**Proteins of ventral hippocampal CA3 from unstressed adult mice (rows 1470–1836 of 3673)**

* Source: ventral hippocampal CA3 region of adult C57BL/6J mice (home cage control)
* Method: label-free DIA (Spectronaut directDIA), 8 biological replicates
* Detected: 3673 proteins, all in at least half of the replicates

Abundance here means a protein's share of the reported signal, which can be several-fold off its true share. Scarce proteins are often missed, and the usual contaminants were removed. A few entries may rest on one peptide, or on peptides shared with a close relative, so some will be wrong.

rank	symbol	description	abundance (ppm)	found in
1470	Anxa11	Annexin A11	80	8/8
1471	Cmpk2	UMP-CMP kinase 2, mitochondrial	80	8/8
1472	Echdc1	Ethylmalonyl-CoA decarboxylase	80	8/8
1473	Slc25a25	Mitochondrial adenyl nucleotide antiporter SLC25A25	80	8/8
1474	RTRAF	RNA transcription, translation and transport factor protein	80	8/8
1475	Llgl1	Lethal(2) giant larvae protein homolog 1	80	8/8
1476	Mpp2	MAGUK p55 subfamily member 2	80	8/8
1477	Hagh	Hydroxyacylglutathione hydrolase, mitochondrial	80	8/8
1478	Prrt3	Proline-rich transmembrane protein 3	80	8/8
1479	Acot9	Acyl-coenzyme A thioesterase 9, mitochondrial	79	8/8
1480	Bag6	Large proline-rich protein BAG6	79	8/8
1481	Vbp1	Prefoldin subunit 3	79	8/8
1482	Myo18a	Unconventional myosin-XVIIIa	79	8/8
1483	Ssr1	Translocon-associated protein subunit alpha	79	7/8
1484	Atp9a	Probable phospholipid-transporting ATPase IIA	79	8/8
1485	Sult4a1	Sulfotransferase 4A1	79	8/8
1486	Eipr1	EARP and GARP complex-interacting protein 1	79	8/8
1487	Surf4	Surfeit locus protein 4	79	8/8
1488	Gltp	Glycolipid transfer protein	79	8/8
1489	Tmsb4x	Thymosin beta-4	78	8/8
1490	Eci1	Enoyl-CoA delta isomerase 1, mitochondrial	78	8/8
1491	Dbt	Lipoamide acyltransferase component of branched-chain alpha-keto acid dehydrogenase complex, mitochondrial	78	8/8
1492	Comtd1	Catechol O-methyltransferase domain-containing protein 1	78	8/8
1493	Chchd6	MICOS complex subunit Mic25	78	8/8
1494	Dmxl1	DmX-like protein 1	78	8/8
1495	Rap2a	Ras-related protein Rap-2a	78	8/8
1496	Rap1b	Ras-related protein Rap-1b	78	8/8
1497	Prpf8	Pre-mRNA-processing-splicing factor 8	78	8/8
1498	Cacnb1	Voltage-dependent L-type calcium channel subunit beta-1	78	8/8
1499	Calb1	Calbindin	78	8/8
1500	Pcyt2	Ethanolamine-phosphate cytidylyltransferase	78	8/8
1501	S100b	Protein S100-B	78	7/8
1502	Slc7a14	Solute carrier family 7 member 14	78	8/8
1503	Mtdh	Protein LYRIC	77	8/8
1504	Mmut	Methylmalonyl-CoA mutase, mitochondrial	77	8/8
1505	Xpo1	Exportin-1	77	8/8
1506	Pak2	Serine/threonine-protein kinase PAK 2	77	8/8
1507	Nampt	Nicotinamide phosphoribosyltransferase	77	8/8
1508	Tmem9b	Transmembrane protein 9B	77	8/8
1509	Sorbs2	Sorbin and SH3 domain-containing protein 2	77	8/8
1510	Sdr39u1	Epimerase family protein SDR39U1	76	8/8
1511	Hmox2	Heme oxygenase 2	76	8/8
1512	Ptgds	Prostaglandin-H2 D-isomerase	76	8/8
1513	Entpd2	Ectonucleoside triphosphate diphosphohydrolase 2	76	8/8
1514	Rangap1	Ran GTPase-activating protein 1	76	8/8
1515	Tbc1d10b	TBC1 domain family member 10B	76	8/8
1516	Gabarapl2	Gamma-aminobutyric acid receptor-associated protein-like 2	76	8/8
1517	Elavl2	ELAV-like protein 2	76	8/8
1518	Macf1	Microtubule-actin cross-linking factor 1, isoforms 1/2/3/4	76	8/8
1519	Rab39b	Ras-related protein Rab-39B	76	7/8
1520	Nrn1	Neuritin	76	8/8
1521	Kpna3	Importin subunit alpha-4	76	8/8
1522	Actr10	Actin-related protein 10	76	8/8
1523	Pafah1b3	Platelet-activating factor acetylhydrolase IB subunit alpha1	76	8/8
1524	Bcl2l13	Bcl-2-like protein 13	76	8/8
1525	Huwe1	E3 ubiquitin-protein ligase HUWE1	75	8/8
1526	Rps29	Small ribosomal subunit protein uS14	75	8/8
1527	Fxyd6	FXYD domain-containing ion transport regulator 6	75	8/8
1528	Kcna1	Potassium voltage-gated channel subfamily A member 1	75	8/8
1529	Ggct	Gamma-glutamylcyclotransferase	75	8/8
1530	Eif3i	Eukaryotic translation initiation factor 3 subunit I	75	8/8
1531	Prrt2	Proline-rich transmembrane protein 2	75	8/8
1532	Slc30a3	Probable proton-coupled zinc antiporter SLC30A3	75	8/8
1533	Dcps	m7GpppX diphosphatase	75	8/8
1534	Mpp3	MAGUK p55 subfamily member 3	75	8/8
1535	Pts	6-pyruvoyl tetrahydrobiopterin synthase	75	8/8
1536	Sez6l2	Seizure 6-like protein 2	75	8/8
1537	Rpl9	Large ribosomal subunit protein uL6	75	8/8
1538	Ccdc177	Coiled-coil domain-containing protein 177	74	8/8
1539	Tmed9	Transmembrane emp24 domain-containing protein 9	74	8/8
1540	Aplp1	Amyloid beta precursor like protein 1	74	8/8
1541	Vcl	Vinculin	74	8/8
1542	G3bp1	Ras GTPase-activating protein-binding protein 1	74	8/8
1543	Ntrk3	NT-3 growth factor receptor	74	8/8
1544	Eif3e	Eukaryotic translation initiation factor 3 subunit E	74	8/8
1545	Cpt1c	Palmitoyl thioesterase CPT1C	74	8/8
1546	Pitpna	Phosphatidylinositol transfer protein alpha isoform	74	8/8
1547	Anln	Anillin	74	8/8
1548	Blvra	Biliverdin reductase A	74	8/8
1549	Nos1	Nitric oxide synthase 1	74	8/8
1550	Fkbp8	Peptidyl-prolyl cis-trans isomerase FKBP8	74	8/8
1551	Carmil2	Capping protein, Arp2/3 and myosin-I linker protein 2	74	8/8
1552	Scn9a	Sodium channel protein type 9 subunit alpha	74	8/8
1553	Sec31a	Protein transport protein Sec31A	74	8/8
1554	Hsbp1	Heat shock factor-binding protein 1	74	8/8
1555	Pygl	Glycogen phosphorylase, liver form	74	5/8
1556	Svip	Small VCP/p97-interacting protein	73	8/8
1557	Slc27a4	Long-chain fatty acid transport protein 4	73	8/8
1558	Coa3	Cytochrome c oxidase assembly factor 3 homolog, mitochondrial	73	8/8
1559	Pip4k2a	Phosphatidylinositol 5-phosphate 4-kinase type-2 alpha	73	8/8
1560	Trmt112	Multifunctional methyltransferase subunit TRM112-like protein	73	7/8
1561	Snx2	Sorting nexin-2	73	8/8
1562	Ezr	Ezrin	73	8/8
1563	Shisa6	Protein shisa-6	73	8/8
1564	Eif5a	Eukaryotic translation initiation factor 5A-1	73	8/8
1565	Gmpr	GMP reductase 1	73	8/8
1566	Acot11	Acyl-coenzyme A thioesterase 11	73	8/8
1567	Flad1	FAD synthase	73	8/8
1568	Ephx1	Epoxide hydrolase 1	73	8/8
1569	Cmas	N-acylneuraminate cytidylyltransferase	73	8/8
1570	Pdk1	[Pyruvate dehydrogenase (acetyl-transferring)] kinase isozyme 1, mitochondrial	73	8/8
1571	Gucy1b1	Guanylate cyclase soluble subunit beta-1	72	8/8
1572	Camk4	Calcium/calmodulin-dependent protein kinase type IV	72	8/8
1573	Pdcd10	Programmed cell death protein 10	72	8/8
1574	Farsa	Phenylalanine--tRNA ligase alpha subunit	72	8/8
1575	Septin4	Septin-4	72	8/8
1576	Bub3	Mitotic checkpoint protein BUB3	72	8/8
1577	Braf	Serine/threonine-protein kinase B-raf	72	8/8
1578	Ociad1	OCIA domain-containing protein 1	72	8/8
1579	Syt7	Synaptotagmin-7	72	8/8
1580	Nae1	NEDD8-activating enzyme E1 regulatory subunit	71	8/8
1581	Grpel1	GrpE protein homolog 1, mitochondrial	71	8/8
1582	Cd9	CD9 antigen	71	8/8
1583	Ube2i	SUMO-conjugating enzyme UBC9	71	8/8
1584	C2cd2l	Phospholipid transfer protein C2CD2L	71	8/8
1585	Sptb	Spectrin beta chain, erythrocytic	71	8/8
1586	Ap1g1	AP-1 complex subunit gamma-1	71	8/8
1587	Timm44	Mitochondrial import inner membrane translocase subunit TIM44	71	8/8
1588	Bles03	UPF0696 protein C11orf68 homolog	71	8/8
1589	Capn5	Calpain-5	71	8/8
1590	Irgq	Immunity-related GTPase family Q protein	71	8/8
1591	Eif3f	Eukaryotic translation initiation factor 3 subunit F	70	8/8
1592	Hnrnph2	Heterogeneous nuclear ribonucleoprotein H2	70	8/8
1593	Khdrbs3	KH domain-containing, RNA-binding, signal transduction-associated protein 3	70	8/8
1594	Timm9	Mitochondrial import inner membrane translocase subunit Tim9	70	8/8
1595	Tnks1bp1	182 kDa tankyrase-1-binding protein	70	8/8
1596	Mlf2	Myeloid leukemia factor 2	70	8/8
1597	Myl6	Myosin light polypeptide 6	70	8/8
1598	Scamp3	Secretory carrier-associated membrane protein 3	70	8/8
1599	Ptpn9	Tyrosine-protein phosphatase non-receptor type 9	70	8/8
1600	Vcpip1	Deubiquitinating protein VCPIP1	70	8/8
1601	Ergic1	Endoplasmic reticulum-Golgi intermediate compartment protein 1	70	8/8
1602	Ufd1	Ubiquitin recognition factor in ER-associated degradation protein 1	70	8/8
1603	Mapre1	Microtubule-associated protein RP/EB family member 1	70	8/8
1604	Hsdl1	Inactive hydroxysteroid dehydrogenase-like protein 1	70	8/8
1605	Htt	Huntingtin	70	8/8
1606	Ccar2	Cell cycle and apoptosis regulator protein 2	69	8/8
1607	Hnmt	Histamine N-methyltransferase	69	8/8
1608	Lamp1	Lysosome-associated membrane glycoprotein 1	69	8/8
1609	Eloc	Elongin-C	69	8/8
1610	Rab4b	Ras-related protein Rab-4B	69	8/8
1611	Gja1	Gap junction alpha-1 protein	69	8/8
1612	Ppm1a	Protein phosphatase 1A	69	8/8
1613	Ube2o	(E3-independent) E2 ubiquitin-conjugating enzyme UBE2O	69	8/8
1614	Abhd6	Monoacylglycerol lipase ABHD6	68	8/8
1615	Gspt1	Eukaryotic peptide chain release factor GTP-binding subunit ERF3A	68	8/8
1616	Erlin2	Erlin-2	68	8/8
1617	Tcp11l1	T-complex protein 11-like protein 1	68	8/8
1618	Celf4	CUGBP Elav-like family member 4	68	8/8
1619	Dlg1	Disks large homolog 1	68	8/8
1620	Hdgf	Hepatoma-derived growth factor	68	8/8
1621	Strn4	Striatin-4	68	8/8
1622	Serpinb1a	Leukocyte elastase inhibitor A	68	8/8
1623	Impact	Protein IMPACT	68	8/8
1624	Wdr77	Methylosome protein WDR77	68	8/8
1625	Clpp	ATP-dependent Clp protease proteolytic subunit, mitochondrial	68	8/8
1626	Exoc7	Exocyst complex component 7	67	8/8
1627	Coro7	Coronin-7	67	8/8
1628	Prpsap1	Phosphoribosyl pyrophosphate synthase-associated protein 1	67	8/8
1629	Stub1	E3 ubiquitin-protein ligase CHIP	67	8/8
1630	Eif2a	Eukaryotic translation initiation factor 2A	67	8/8
1631	Tsr2	Pre-rRNA-processing protein TSR2 homolog	67	8/8
1632	Arrb1	Beta-arrestin-1	66	8/8
1633	Pycr3	Pyrroline-5-carboxylate reductase 3	66	8/8
1634	Ufc1	Ubiquitin-fold modifier-conjugating enzyme 1	66	8/8
1635	Bri3bp	BRI3-binding protein	66	8/8
1636	Stam	Signal transducing adapter molecule 1	66	8/8
1637	Ap1s1	AP-1 complex subunit sigma-1A	66	8/8
1638	Gabrb3	Gamma-aminobutyric acid receptor subunit beta-3	66	8/8
1639	Ssb	Lupus La protein homolog	66	8/8
1640	Prkar1b	cAMP-dependent protein kinase type I-beta regulatory subunit	66	8/8
1641	Tcea1	Transcription elongation factor A protein 1	66	8/8
1642	Xpo7	Exportin-7	66	8/8
1643	Mecr	Enoyl-[acyl-carrier-protein] reductase, mitochondrial	66	8/8
1644	Rab23	Ras-related protein Rab-23	66	8/8
1645	Ccsap	Centriole, cilia and spindle-associated protein	66	8/8
1646	Tiprl	TIP41-like protein	66	8/8
1647	Apex1	DNA repair nuclease/redox regulator APEX1	66	8/8
1648	Ddx17	Probable ATP-dependent RNA helicase DDX17	66	8/8
1649	Tigar	Fructose-2,6-bisphosphatase TIGAR	66	8/8
1650	Sh3bgrl2	SH3 domain-binding glutamic acid-rich-like protein 2	66	8/8
1651	Iqgap2	Ras GTPase-activating-like protein IQGAP2	65	8/8
1652	Tmx2	Thioredoxin-related transmembrane protein 2	65	8/8
1653	Gcn1	Stalled ribosome sensor GCN1	65	8/8
1654	Adk	Adenosine kinase	65	8/8
1655	Rapgef4	Rap guanine nucleotide exchange factor 4	65	8/8
1656	Syt3	Synaptotagmin-3	65	8/8
1657	Mtco1	Cytochrome c oxidase subunit 1	65	8/8
1658	Cops5	COP9 signalosome complex subunit 5	65	8/8
1659	Acap2	Arf-GAP with coiled-coil, ANK repeat and PH domain-containing protein 2	65	8/8
1660	Arfgef2	Brefeldin A-inhibited guanine nucleotide-exchange protein 2	65	8/8
1661	Pnp	Purine nucleoside phosphorylase	65	8/8
1662	Impdh2	Inosine-5'-monophosphate dehydrogenase 2	65	8/8
1663	Aacs	Acetoacetyl-CoA synthetase	65	8/8
1664	Aprt	Adenine phosphoribosyltransferase	65	8/8
1665	Mpc1	Mitochondrial pyruvate carrier 1	64	8/8
1666	Smap1	Stromal membrane-associated protein 1	64	8/8
1667	Rpl10	Large ribosomal subunit protein uL16	64	8/8
1668	Grm1	Metabotropic glutamate receptor 1	64	8/8
1669	Dpp10	Inactive dipeptidyl peptidase 10	64	8/8
1670	Plch2	1-phosphatidylinositol 4,5-bisphosphate phosphodiesterase eta-2	64	8/8
1671	Negr1	Neuronal growth regulator 1	64	8/8
1672	Sf3b3	Splicing factor 3B subunit 3	64	8/8
1673	Plppr3	Phospholipid phosphatase-related protein type 3	64	6/8
1674	Acsf2	Medium-chain acyl-CoA ligase ACSF2, mitochondrial	64	8/8
1675	Dnajc5	DnaJ homolog subfamily C member 5	64	8/8
1676	Puf60	Poly(U)-binding-splicing factor PUF60	63	8/8
1677	Brsk2	Serine/threonine-protein kinase BRSK2	63	8/8
1678	Fermt2	Fermitin family homolog 2	63	8/8
1679	Sez6l	Seizure 6-like protein	63	8/8
1680	Hycc2	Hyccin 2	63	8/8
1681	Rsu1	Ras suppressor protein 1	63	8/8
1682	Fn3krp	Ketosamine-3-kinase	63	8/8
1683	Upf1	Regulator of nonsense transcripts 1	63	8/8
1684	Relch	RAB11-binding protein RELCH	63	8/8
1685	Pgbd5	PiggyBac transposable element-derived protein 5	63	8/8
1686	Crtc1	CREB-regulated transcription coactivator 1	63	8/8
1687	Elavl3	ELAV-like protein 3	63	8/8
1688	Cryl1	Lambda-crystallin homolog	63	8/8
1689	Tsn	Translin	63	8/8
1690	Hdac11	Histone deacetylase 11	63	8/8
1691	Dlgap4	Disks large-associated protein 4	62	8/8
1692	Gprc5b	G-protein coupled receptor family C group 5 member B	62	8/8
1693	Fgd5	FYVE, RhoGEF and PH domain-containing protein 5	62	8/8
1694	Sar1b	Small COPII coat GTPase SAR1B	62	8/8
1695	Fyn	Tyrosine-protein kinase Fyn	62	8/8
1696	Dctn3	Dynactin subunit 3	62	8/8
1697	Rin1	Ras and Rab interactor 1	62	8/8
1698	Dynll1	Dynein light chain 1, cytoplasmic	62	8/8
1699	Araf	Serine/threonine-protein kinase A-Raf	62	8/8
1700	Ppm1g	Protein phosphatase 1G	62	8/8
1701	Ist1	IST1 homolog	62	8/8
1702	Nectin1	Nectin-1	62	8/8
1703	Tom1	Target of Myb1 membrane trafficking protein	62	8/8
1704	Csnk2a2	Casein kinase II subunit alpha'	62	8/8
1705	Arfip2	Arfaptin-2	62	8/8
1706	Rpl21	Large ribosomal subunit protein eL21	62	8/8
1707	Psmd7	26S proteasome non-ATPase regulatory subunit 7	62	8/8
1708	Nudt2	Bis(5'-nucleosyl)-tetraphosphatase [asymmetrical]	62	8/8
1709	Vps53	Vacuolar protein sorting-associated protein 53 homolog	62	8/8
1710	Kif5b	Kinesin-1 heavy chain	61	8/8
1711	Psme1	Proteasome activator complex subunit 1	61	8/8
1712	Mccc1	Methylcrotonoyl-CoA carboxylase subunit alpha, mitochondrial	61	8/8
1713	Osbp	Oxysterol-binding protein 1	61	8/8
1714	Lman2	Vesicular integral-membrane protein VIP36	61	8/8
1715	Cyrib	CYFIP-related Rac1 interactor B	61	8/8
1716	Pmpcb	Mitochondrial-processing peptidase subunit beta	61	8/8
1717	Cbr4	3-oxoacyl-[acyl-carrier-protein] reductase	61	8/8
1718	Psd	PH and SEC7 domain-containing protein 1	61	8/8
1719	Mdp1	Magnesium-dependent phosphatase 1	61	8/8
1720	Fbxo41	F-box only protein 41	61	8/8
1721	Ndufab1	Acyl carrier protein, mitochondrial	61	8/8
1722	Mtmr1	Phosphatidylinositol-3-phosphate phosphatase MTMR1	61	8/8
1723	Dnajb11	DnaJ homolog subfamily B member 11	61	8/8
1724	Cyria	CYFIP-related Rac1 interactor A	61	8/8
1725	Sh3gl1	Endophilin-A2	61	8/8
1726	Trim9	E3 ubiquitin-protein ligase TRIM9	61	8/8
1727	Prmt5	Protein arginine N-methyltransferase 5	60	8/8
1728	Rida	2-iminobutanoate/2-iminopropanoate deaminase	60	8/8
1729	Uba3	NEDD8-activating enzyme E1 catalytic subunit	60	8/8
1730	Pitpnb	Phosphatidylinositol transfer protein beta isoform	60	8/8
1731	Klc2	Kinesin light chain 2	60	8/8
1732	Gsk3a	Glycogen synthase kinase-3 alpha	60	8/8
1733	Myo1d	Unconventional myosin-Id	60	8/8
1734	Akr1e2	1,5-anhydro-D-fructose reductase	60	8/8
1735	Adam11	Disintegrin and metalloproteinase domain-containing protein 11	60	8/8
1736	Nedd4l	E3 ubiquitin-protein ligase NEDD4-like	59	8/8
1737	Nit2	Omega-amidase NIT2	59	8/8
1738	Cdh13	Cadherin-13	59	8/8
1739	Aimp1	Aminoacyl tRNA synthase complex-interacting multifunctional protein 1	59	8/8
1740	Snx4	Sorting nexin-4	59	8/8
1741	Nsfl1c	NSFL1 cofactor p47	59	8/8
1742	Lrrc4b	Leucine-rich repeat-containing protein 4B	59	8/8
1743	Rab3gap1	Rab3 GTPase-activating protein catalytic subunit	59	8/8
1744	Rabif	Guanine nucleotide exchange factor MSS4	59	8/8
1745	Cspg5	Chondroitin sulfate proteoglycan 5	59	8/8
1746	Gpx1	Glutathione peroxidase 1	59	8/8
1747	Gamt	Guanidinoacetate N-methyltransferase	59	8/8
1748	Pip4k2c	Phosphatidylinositol 5-phosphate 4-kinase type-2 gamma	59	8/8
1749	Opa3	Optic atrophy 3 protein homolog	59	5/8
1750	Fam120c	Constitutive coactivator of PPAR-gamma-like protein 2	59	8/8
1751	Arf6	ADP-ribosylation factor 6	58	8/8
1752	Vamp7	Vesicle-associated membrane protein 7	58	8/8
1753	Tbc1d8b	TBC1 domain family member 8B	58	8/8
1754	Crat	Carnitine O-acetyltransferase	58	8/8
1755	Acsl1	Long-chain-fatty-acid--CoA ligase 1	58	8/8
1756	Gabbr1	Gamma-aminobutyric acid type B receptor subunit 1	58	8/8
1757	Slc44a2	Choline transporter-like protein 2	58	8/8
1758	Sorbs1	Sorbin and SH3 domain-containing protein 1	58	8/8
1759	Celf2	CUGBP Elav-like family member 2	58	8/8
1760	Ssr4	Translocon-associated protein subunit delta	58	8/8
1761	Rnf7	RING-box protein 2	58	8/8
1762	Eif2s3x	Eukaryotic translation initiation factor 2 subunit 3, X-linked	58	8/8
1763	Rpl37a	Large ribosomal subunit protein eL43	58	8/8
1764	Rap1gap2	Rap1 GTPase-activating protein 2	58	8/8
1765	Farp1	FERM, ARHGEF and pleckstrin domain-containing protein 1	58	8/8
1766	Uba2	SUMO-activating enzyme subunit 2	58	8/8
1767	Prkar1a	cAMP-dependent protein kinase type I-alpha regulatory subunit	58	8/8
1768	Epm2aip1	EPM2A-interacting protein 1	58	8/8
1769	Rptor	Regulatory-associated protein of mTOR	58	8/8
1770	Zc2hc1a	Zinc finger C2HC domain-containing protein 1A	58	8/8
1771	Emc2	ER membrane protein complex subunit 2	58	8/8
1772	Mpst	3-mercaptopyruvate sulfurtransferase	57	8/8
1773	Cmbl	Carboxymethylenebutenolidase homolog	57	8/8
1774	Cyp46a1	Cholesterol 24-hydroxylase	57	8/8
1775	Prkaa1	5'-AMP-activated protein kinase catalytic subunit alpha-1	57	8/8
1776	Khdrbs1	KH domain-containing, RNA-binding, signal transduction-associated protein 1	57	7/8
1777	Rps27	Small ribosomal subunit protein eS27	57	8/8
1778	Strn3	Striatin-3	57	8/8
1779	Tmem160	Transmembrane protein 160	57	7/8
1780	Nebl	LIM zinc-binding domain-containing Nebulette	57	8/8
1781	Asah1	Acid ceramidase	57	8/8
1782	Itm2c	Integral membrane protein 2C	57	8/8
1783	Dock4	Dedicator of cytokinesis protein 4	57	8/8
1784	Brox	BRO1 domain-containing protein BROX	57	8/8
1785	Scn1b	Sodium channel regulatory subunit beta-1	56	8/8
1786	Nln	Neurolysin, mitochondrial	56	8/8
1787	Fahd1	Oxaloacetate tautomerase FAHD1, mitochondrial	56	8/8
1788	Mark2	Serine/threonine-protein kinase MARK2	56	8/8
1789	Tsc22d1	TSC22 domain family protein 1	56	8/8
1790	Arhgef7	Rho guanine nucleotide exchange factor 7	56	8/8
1791	Rps24	Small ribosomal subunit protein eS24	56	8/8
1792	Scn1a	Sodium channel protein type 1 subunit alpha	56	8/8
1793	Wdr48	WD repeat-containing protein 48	56	8/8
1794	Dgke	Diacylglycerol kinase epsilon	56	8/8
1795	Fsd1	Fibronectin type III and SPRY domain-containing protein 1	56	8/8
1796	Armc10	Armadillo repeat-containing protein 10	56	8/8
1797	Tmx1	Thioredoxin-related transmembrane protein 1	56	8/8
1798	Apoa1	Apolipoprotein A-I	56	8/8
1799	Tusc2	Tumor suppressor candidate 2	56	8/8
1800	Nipsnap3b	Protein NipSnap homolog 3B	55	8/8
1801	Sae1	SUMO-activating enzyme subunit 1	55	8/8
1802	Dgkz	Diacylglycerol kinase zeta	55	8/8
1803	Pde1b	Dual specificity calcium/calmodulin-dependent 3',5'-cyclic nucleotide phosphodiesterase 1B	55	8/8
1804	Mecp2	Methyl-CpG-binding protein 2	55	8/8
1805	Actr1a	Alpha-centractin	55	8/8
1806	Chp1	Calcineurin B homologous protein 1	55	8/8
1807	Nans	N-acetylneuraminate-9-phosphate synthase	55	8/8
1808	Kit	Mast/stem cell growth factor receptor Kit	55	8/8
1809	Nck2	Cytoplasmic protein NCK2	55	8/8
1810	Ccdc6	Coiled-coil domain-containing protein 6	55	8/8
1811	Fam98b	Protein FAM98B	55	8/8
1812	Ufm1	Ubiquitin-fold modifier 1	55	8/8
1813	Cat	Catalase	55	8/8
1814	Trap1	Heat shock protein 75 kDa, mitochondrial	55	8/8
1815	Arhgap39	Rho GTPase-activating protein 39	54	8/8
1816	Gpr37	Prosaposin receptor GPR37	54	8/8
1817	Sgtb	Small glutamine-rich tetratricopeptide repeat-containing protein beta	54	8/8
1818	Tfam	Transcription factor A, mitochondrial	54	8/8
1819	Scrn3	Secernin-3	54	8/8
1820	Alad	Delta-aminolevulinic acid dehydratase	54	8/8
1821	Acss2	Acetyl-coenzyme A synthetase, cytoplasmic	54	8/8
1822	Pdap1	28 kDa heat- and acid-stable phosphoprotein	54	8/8
1823	Asl	Argininosuccinate lyase	54	8/8
1824	Slc25a46	Mitochondrial outer membrane protein SLC25A46	54	8/8
1825	Golga3	Golgin subfamily A member 3	54	8/8
1826	Prpf19	Pre-mRNA-processing factor 19	54	8/8
1827	Iqsec2	IQ motif and SEC7 domain-containing protein 2	54	8/8
1828	Ablim1	Actin-binding LIM protein 1	54	8/8
1829	Psmd12	26S proteasome non-ATPase regulatory subunit 12	54	8/8
1830	Coq3	Ubiquinone biosynthesis O-methyltransferase, mitochondrial	53	8/8
1831	Hap1	Huntingtin-associated protein 1	53	7/8
1832	Vps25	Vacuolar protein-sorting-associated protein 25	53	8/8
1833	Eif3d	Eukaryotic translation initiation factor 3 subunit D	53	8/8
1834	Htra2	Serine protease HTRA2, mitochondrial	53	8/8
1835	Crip2	Cysteine-rich protein 2	53	8/8
1836	Vat1l	Synaptic vesicle membrane protein VAT-1 homolog-like	53	8/8